## Plasmodium falciparum PF3D7_0511300 – MORN repeat protein, putative

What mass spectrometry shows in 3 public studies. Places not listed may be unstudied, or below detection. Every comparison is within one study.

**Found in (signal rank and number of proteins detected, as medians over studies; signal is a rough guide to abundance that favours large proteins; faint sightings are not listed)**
cultured cells; no. 1800 of 4100 (1 study)
asexual blood stage (Plasmodium falciparum with Homo sapiens); no. 4100 of 5900 (1 study)

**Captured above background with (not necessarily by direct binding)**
streptavidin pull-downs from schizont-stage Plasmodium falciparum NF54 parasites cultured in human erythrocytes | PfSAMS-GFP-BirA pull-down vs wild-type NF54 control pull-down | quantified only in PfSAMS BioID (n=3)